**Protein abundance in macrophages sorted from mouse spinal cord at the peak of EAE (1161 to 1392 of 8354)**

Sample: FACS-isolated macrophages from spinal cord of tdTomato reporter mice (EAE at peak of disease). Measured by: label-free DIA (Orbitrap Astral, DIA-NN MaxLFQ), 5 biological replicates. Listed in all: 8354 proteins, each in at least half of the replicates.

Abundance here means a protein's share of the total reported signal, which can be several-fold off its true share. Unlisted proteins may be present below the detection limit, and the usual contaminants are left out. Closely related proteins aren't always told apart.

Peptidyl-prolyl cis-trans isomerase FKBP2 (Fkbp2): 110 ppm; Splicing factor 3A subunit 3 (Sf3a3): 110 ppm; Toll-like receptor 2 (Tlr2): 110 ppm; Protein NipSnap homolog 2 (Nipsnap2): 110 ppm; Rabankyrin-5 (Ankfy1): 110 ppm; V-type proton ATPase subunit D (Atp6v1d): 110 ppm; Hydroxymethylglutaryl-CoA lyase, mitochondrial (Hmgcl): 110 ppm; Tubulin alpha-3 chain (Tuba3a): 110 ppm; Dedicator of cytokinesis protein 8 (Dock8): 110 ppm; Retinoid-inducible serine carboxypeptidase (Scpep1): 110 ppm; Cytokine receptor-like factor 3 (Crlf3): 110 ppm; Prelamin-A/C (Lmna): 110 ppm; Vacuolar protein sorting-associated protein VTA1 homolog (Vta1): 110 ppm; Lon protease homolog, mitochondrial (Lonp1): 110 ppm; Proteasomal ubiquitin receptor ADRM1 (Adrm1): 110 ppm; Splicing factor 3A subunit 1 (Sf3a1): 110 ppm; Microtubule-associated protein 4 (Map4): 110 ppm; Importin subunit alpha-4 (Kpna3): 110 ppm; ATP-dependent RNA helicase DDX1 (Ddx1): 110 ppm; m7GpppX diphosphatase (Dcps): 110 ppm; Adenylosuccinate synthetase isozyme 2 (Adss2): 110 ppm; MICOS complex subunit Mic60 (Immt): 110 ppm; Signal transducer and activator of transcription 5A (Stat5a): 110 ppm.
Fatty acid synthase (Fasn): 110 ppm; WD40 repeat-containing protein SMU1 (Smu1): 110 ppm; Proteasome subunit beta type-6 (Psmb6): 110 ppm; Bcl-2-associated transcription factor 1 (Bclaf1): 110 ppm; WD repeat-containing protein 75 (Wdr75): 110 ppm; Leucine-rich repeat flightless-interacting protein 1 (Lrrfip1): 110 ppm; Rho guanine nucleotide exchange factor 2 (Arhgef2): 110 ppm; DNA replication licensing factor MCM6 (Mcm6): 110 ppm; DNA topoisomerase 1 (Top1): 110 ppm; Nuclear autoantigenic sperm protein (Nasp): 110 ppm; Bcl-2 homologous antagonist/killer (Bak1): 110 ppm; Transcriptional activator protein Pur-alpha (Pura): 110 ppm; DNA topoisomerase 2-beta (Top2b): 110 ppm; ATP-dependent RNA helicase DHX8 (Dhx8): 110 ppm; S-adenosylhomocysteine hydrolase-like protein 1 (Ahcyl1): 110 ppm; Schlafen family member 1 (Slfn1): 110 ppm; Complement C1q subcomponent subunit C (C1qc): 110 ppm; V-type proton ATPase subunit G 1 (Atp6v1g1): 110 ppm; Inositol polyphosphate 5-phosphatase K (Inpp5k): 110 ppm; Translation initiation factor eIF2B subunit alpha (Eif2b1): 110 ppm; Transmembrane protein 33 (Tmem33): 110 ppm; ADP-ribosylation factor-like protein 1 (Arl1): 110 ppm; Serine/threonine-protein kinase WNK1 (Wnk1): 110 ppm.
Tubulin beta-2A chain (Tubb2a): 110 ppm; Rho guanine nucleotide exchange factor 37 (Arhgef37): 110 ppm; Tyrosine-protein phosphatase non-receptor type 23 (Ptpn23): 110 ppm; Dynein light chain Tctex-type 1 (Dynlt1): 110 ppm; Signal recognition particle subunit SRP68 (Srp68): 110 ppm; Xaa-Pro aminopeptidase 1 (Xpnpep1): 100 ppm; NADH dehydrogenase [ubiquinone] 1 beta subcomplex subunit 6 (Ndufb6): 100 ppm; Serine/threonine-protein kinase 24 (Stk24): 100 ppm; Proteasome activator complex subunit 3 (Psme3): 100 ppm; Ran GTPase-activating protein 1 (Rangap1): 100 ppm; Serine/threonine-protein phosphatase 6 regulatory subunit 3 (Ppp6r3): 100 ppm; Serine/threonine-protein phosphatase PP1-beta catalytic subunit (Ppp1cb): 100 ppm; Death-inducer obliterator 1 (Dido1): 100 ppm; NHL repeat-containing protein 2 (Nhlrc2): 100 ppm; U2 snRNP-associated SURP motif-containing protein (U2surp): 100 ppm; Importin-5 (Ipo5): 100 ppm; Voltage-gated monoatomic cation channel TMEM109 (Tmem109): 100 ppm; Serine/threonine-protein phosphatase 2A 55 kDa regulatory subunit B alpha isoform (Ppp2r2a): 100 ppm; Trifunctional purine biosynthetic protein adenosine-3 (Gart): 100 ppm; Calcium-binding protein 39 (Cab39): 100 ppm; Translin (Tsn): 100 ppm; Pro-interleukin-16 (Il16): 100 ppm; Septin-11 (Septin11): 100 ppm.
Pleckstrin homology domain-containing family F member 2 (Plekhf2): 100 ppm; Tripeptidyl-peptidase 2 (Tpp2): 100 ppm; Lysosomal alpha-mannosidase (Man2b1): 100 ppm; MAP7 domain-containing protein 1 (Map7d1): 100 ppm; Synaptobrevin homolog YKT6 (Ykt6): 100 ppm; Vinculin (Vcl): 100 ppm; Galectin-3-binding protein (Lgals3bp): 100 ppm; Short-chain specific acyl-CoA dehydrogenase, mitochondrial (Acads): 100 ppm; Insulin-degrading enzyme (Ide): 100 ppm; Procollagen galactosyltransferase 1 (Colgalt1): 100 ppm; Interleukin enhancer-binding factor 3 (Ilf3): 100 ppm; Syntaxin-binding protein 2 (Stxbp2): 100 ppm; Isocitrate dehydrogenase [NAD] subunit alpha, mitochondrial (Idh3a): 100 ppm; Serine/threonine-protein kinase VRK1 (Vrk1): 100 ppm; Sodium/potassium-transporting ATPase subunit beta-1 (Atp1b1): 100 ppm; ATP-dependent DNA helicase Q1 (Recql): 100 ppm; ATP-binding cassette sub-family E member 1 (Abce1): 100 ppm; Aminoacyl tRNA synthase complex-interacting multifunctional protein 1 (Aimp1): 100 ppm; Structural maintenance of chromosomes protein 3 (Smc3): 100 ppm; NADH dehydrogenase [ubiquinone] 1 alpha subcomplex subunit 9, mitochondrial (Ndufa9): 100 ppm; Medium-chain specific acyl-CoA dehydrogenase, mitochondrial (Acadm): 100 ppm; 2'-5'-oligoadenylate synthase 3 (Oas3): 100 ppm; Inositol monophosphatase 1 (Impa1): 100 ppm.
Transcriptional regulator protein Pur-beta (Purb): 100 ppm; Tetraspanin-31 (Tspan31): 100 ppm; Cytochrome c oxidase subunit 5B, mitochondrial (Cox5b): 100 ppm; Calcium load-activated calcium channel (Tmco1): 100 ppm; Dehydrogenase/reductase SDR family member 7 (Dhrs7): 100 ppm; Conserved oligomeric Golgi complex subunit 8 (Cog8): 100 ppm; Bax inhibitor 1 (Tmbim6): 100 ppm; Leucine-rich PPR motif-containing protein, mitochondrial (Lrpprc): 100 ppm; N-acylglucosamine 2-epimerase (Renbp): 100 ppm; Serine/threonine-protein phosphatase PP1-gamma catalytic subunit (Ppp1cc): 100 ppm; Stress-induced-phosphoprotein 1 (Stip1): 100 ppm; Splicing factor U2AF 65 kDa subunit (U2af2): 100 ppm; Plasminogen receptor (KT) (Plgrkt): 99 ppm; Histone H2B type 2-E (H2bc21): 99 ppm; Programmed cell death protein 10 (Pdcd10): 99 ppm; Ubiquitin-like-conjugating enzyme ATG3 (Atg3): 98 ppm; Protein SCO2 homolog, mitochondrial (Sco2): 98 ppm; Mitochondrial proton/calcium exchanger protein (Letm1): 98 ppm; NADH dehydrogenase [ubiquinone] 1 alpha subcomplex subunit 13 (Ndufa13): 98 ppm; Aldehyde dehydrogenase family 3 member A2 (Aldh3a2): 98 ppm; Carboxypeptidase Q (Cpq): 98 ppm; Ras-related protein Rab-5A (Rab5a): 98 ppm; Sterol carrier protein 2 (Scp2): 97 ppm.
Protein phosphatase 1G (Ppm1g): 97 ppm; Transmembrane glycoprotein NMB (Gpnmb): 97 ppm; Choline/ethanolaminephosphotransferase 1 (Cept1): 97 ppm; Protein phosphatase 3 catalytic subunit alpha (Ppp3ca): 97 ppm; N-alpha-acetyltransferase 15, NatA auxiliary subunit (Naa15): 97 ppm; Phosphorylated adapter RNA export protein (Phax): 97 ppm; Nuclear autoantigen Sp-100 (Sp100): 96 ppm; CDP-diacylglycerol--inositol 3-phosphatidyltransferase (Cdipt): 96 ppm; Protein DDI1 homolog 2 (Ddi2): 96 ppm; Secretory carrier-associated membrane protein 3 (Scamp3): 96 ppm; E3 ubiquitin-protein ligase BRE1A (Rnf20): 96 ppm; Adipocyte plasma membrane-associated protein (Apmap): 96 ppm; NADH dehydrogenase [ubiquinone] iron-sulfur protein 2, mitochondrial (Ndufs2): 96 ppm; Ragulator complex protein LAMTOR3 (Lamtor3): 96 ppm; Pyrroline-5-carboxylate reductase 2 (Pycr2): 96 ppm; RNA-binding protein 8A (Rbm8a): 95 ppm; Guanine nucleotide-exchange factor SEC12 (Preb): 95 ppm; Actin nucleation-promoting factor WAS (Was): 95 ppm; ADP-ribosylation factor-like protein 8A (Arl8a): 95 ppm; Large ribosomal subunit protein mL44 (Mrpl44): 95 ppm; Ras association domain-containing protein 2 (Rassf2): 95 ppm; N-acylethanolamine-hydrolyzing acid amidase (Naaa): 95 ppm; Eukaryotic translation initiation factor 3 subunit M (Eif3m): 95 ppm.
Opioid growth factor receptor (Ogfr): 95 ppm; SID1 transmembrane family member 2 (Sidt2): 94 ppm; Protein FAM177A1 (Fam177a1): 94 ppm; Eukaryotic translation initiation factor 3 subunit J-A (Eif3j1): 94 ppm; Cullin-2 (Cul2): 94 ppm; RNA-binding protein FXR1 (Fxr1): 94 ppm; NADH dehydrogenase [ubiquinone] 1 alpha subcomplex subunit 12 (Ndufa12): 94 ppm; Retinoblastoma-associated protein (Rb1): 94 ppm; Calcium/calmodulin-dependent protein kinase type 1D (Camk1d): 94 ppm; Adenosine kinase (Adk): 94 ppm; Coatomer subunit epsilon (Cope): 94 ppm; Complement C3 (C3): 94 ppm; Interferon-induced protein with tetratricopeptide repeats 3 (Ifit3): 94 ppm; Ribosomal protein S6 kinase alpha-3 (Rps6ka3): 94 ppm; Cationic amino acid transporter 2 (Slc7a2): 94 ppm; Beta-adrenergic receptor kinase 1 (Grk2): 93 ppm; Transcription factor p65 (Rela): 93 ppm; Receptor-type tyrosine-protein phosphatase epsilon (Ptpre): 93 ppm; Thioredoxin domain-containing protein 17 (Txndc17): 93 ppm; Ceramide synthase 2 (Cers2): 93 ppm; Serine/threonine-protein phosphatase 6 regulatory ankyrin repeat subunit B (Ankrd44): 93 ppm; Glycerol-3-phosphate phosphatase (Pgp): 93 ppm; Ganglioside GM2 activator (Gm2a): 93 ppm.
Elongin-B (Elob): 93 ppm; ADP-ribosylation factor-binding protein GGA3 (Gga3): 93 ppm; Dolichyl-diphosphooligosaccharide--protein glycosyltransferase subunit STT3B (Stt3b): 93 ppm; Galactokinase (Galk1): 92 ppm; Heme oxygenase 1 (Hmox1): 92 ppm; Dynamin-1-like protein (Dnm1l): 92 ppm; Serine/threonine-protein kinase TAO3 (Taok3): 92 ppm; Adaptin ear-binding coat-associated protein 2 (Necap2): 92 ppm; Ubiquitin-like modifier-activating enzyme ATG7 (Atg7): 92 ppm; Inactive ubiquitin thioesterase OTULINL (Otulinl): 92 ppm; Phenylalanine--tRNA ligase beta subunit (Farsb): 92 ppm; Acylamino-acid-releasing enzyme (Apeh): 92 ppm; Vesicle-associated membrane protein 3 (Vamp3): 92 ppm; Ubiquitin-conjugating enzyme E2 L3 (Ube2l3): 92 ppm; Histone H2A type 2-B (H2ac21): 92 ppm; 5'-3' exonuclease PLD3 (Pld3): 92 ppm; DNA-directed RNA polymerases I, II, and III subunit RPABC1 (Polr2e): 91 ppm; Albumin (Alb): 91 ppm; Spectrin beta chain, non-erythrocytic 1 (Sptbn1): 91 ppm; Dynactin subunit 1 (Dctn1): 91 ppm; Heme oxygenase 2 (Hmox2): 91 ppm; Caprin-1 (Caprin1): 91 ppm; B-cell receptor-associated protein 29 (Bcap29): 91 ppm.
O-phosphoseryl-tRNA(Sec) selenium transferase (Sepsecs): 91 ppm; Cytoplasmic aconitate hydratase (Aco1): 91 ppm; Plasma membrane calcium-transporting ATPase 1 (Atp2b1): 90 ppm; Obg-like ATPase 1 (Ola1): 90 ppm; MICOS complex subunit Mic27 (Apool): 90 ppm; Mitochondrial import inner membrane translocase subunit TIM44 (Timm44): 90 ppm; cAMP-dependent protein kinase type I-alpha regulatory subunit (Prkar1a): 90 ppm; Uridine 5'-monophosphate synthase (Umps): 90 ppm; SH3 and PX domain-containing protein 2B (Sh3pxd2b): 90 ppm; Leucyl-cystinyl aminopeptidase (Lnpep): 90 ppm; C-terminal-binding protein 1 (Ctbp1): 90 ppm; Serine/threonine-protein phosphatase 2A catalytic subunit beta isoform (Ppp2cb): 90 ppm; Golgi apparatus protein 1 (Glg1): 90 ppm; 26S proteasome non-ATPase regulatory subunit 5 (Psmd5): 89 ppm; Catenin alpha-1 (Ctnna1): 89 ppm; Deoxyribose-phosphate aldolase (Dera): 89 ppm; Flap endonuclease 1 (Fen1): 89 ppm; Peptidyl-tRNA hydrolase 2, mitochondrial (Ptrh2): 89 ppm; Mixed lineage kinase domain-like protein (Mlkl): 89 ppm; Protein FRG1 (Frg1): 89 ppm; Cysteine and histidine-rich domain-containing protein 1 (Chordc1): 89 ppm; Eukaryotic translation initiation factor 3 subunit K (Eif3k): 89 ppm; Major facilitator superfamily domain-containing protein 10 (Mfsd10): 89 ppm.
Inactive rhomboid protein 2 (Rhbdf2): 88 ppm; 2,4-dienoyl-CoA reductase [(3E)-enoyl-CoA-producing], mitochondrial (Decr1): 88 ppm; Ceramide synthase 6 (Cers6): 88 ppm; Glial fibrillary acidic protein (Gfap): 88 ppm; Sorting nexin-18 (Snx18): 88 ppm; Cytochrome c oxidase subunit 5A, mitochondrial (Cox5a): 88 ppm; Serine/threonine-protein phosphatase 5 (Ppp5c): 88 ppm; Actin-binding protein WASF2 (Wasf2): 88 ppm; Rho GTPase-activating protein 17 (Arhgap17): 87 ppm; Serine/threonine-protein kinase 10 (Stk10): 87 ppm; Lambda-crystallin homolog (Cryl1): 87 ppm; Eukaryotic translation initiation factor 4 gamma 3 (Eif4g3): 87 ppm; TBC1 domain family member 13 (Tbc1d13): 87 ppm; Replication protein A 70 kDa DNA-binding subunit (Rpa1): 87 ppm; Alkyldihydroxyacetonephosphate synthase, peroxisomal (Agps): 87 ppm; Autophagy-related protein 16-1 (Atg16l1): 87 ppm; Glutathione S-transferase kappa 1 (Gstk1): 87 ppm; Methionine--tRNA ligase, cytoplasmic (Mars1): 86 ppm; Transmembrane 9 superfamily member 2 (Tm9sf2): 86 ppm; Coatomer subunit gamma-2 (Copg2): 86 ppm; N-acetylglucosamine-6-phosphate deacetylase (Amdhd2): 86 ppm; GrpE protein homolog 1, mitochondrial (Grpel1): 86 ppm; DNA replication licensing factor MCM4 (Mcm4): 86 ppm.
Nuclear factor NF-kappa-B p100 subunit (Nfkb2): 86 ppm; Lysosome membrane protein 2 (Scarb2): 86 ppm.